== rpl20 Large ribosomal subunit protein bL20c in Phaeodactylum tricornutum ==

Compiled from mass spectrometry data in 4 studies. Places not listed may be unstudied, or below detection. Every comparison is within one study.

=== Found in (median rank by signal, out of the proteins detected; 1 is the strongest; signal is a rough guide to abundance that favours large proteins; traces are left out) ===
* cultured cells (Phaeodactylum tricornutum with Rhodophyticola sp.)  #830 of 4600 (1 study)
* cultured cells  #840 of 3100 (4 studies, 390 to 1200)
* cultured cells (Phaeodactylum tricornutum with Marinobacter sp.)  #1000 of 4300 (1 study)